Trehalose feeding and metabolites of drug-sensitive Mycobacterium tuberculosis

Drug-sensitive Mycobacterium tuberculosis grown on agar-supported filters was given 20 mM trehalose or left untreated, and polar metabolites were then measured by LC-MS. Trehalose is a glucose disaccharide that mycobacteria use in their cell envelope and can also break down to glucose. That glucose feeds glycolysis, the pentose phosphate pathway and amino sugar synthesis. The study proposes that this shift toward trehalose breakdown supports drug tolerance.

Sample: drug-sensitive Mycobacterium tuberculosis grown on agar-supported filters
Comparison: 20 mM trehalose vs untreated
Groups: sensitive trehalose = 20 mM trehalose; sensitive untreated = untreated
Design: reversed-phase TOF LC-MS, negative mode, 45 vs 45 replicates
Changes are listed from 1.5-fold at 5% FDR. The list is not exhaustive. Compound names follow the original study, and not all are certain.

Of 27 compounds compared, 4 were higher and none lower in “sensitive trehalose” than in “sensitive untreated”.

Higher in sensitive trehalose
Hexose phosphate: 2.2×, 41/45 agree; N-Acetylglucosamine 1-phosphate: 2.2×, 43/45 agree; N-Acetylglucosamine 6-phosphate: 2.2×, 43/45 agree; Sedoheptulose 7-phosphate: 1.7×, 38/45 agree.

The compounds that rose are all sugar phosphates: hexose phosphates, the N-acetylglucosamine phosphates of amino sugar and peptidoglycan synthesis, and sedoheptulose 7-phosphate of the pentose phosphate pathway. This pattern fits glucose released from trehalose entering central carbon metabolism. The response varied noticeably between experimental runs.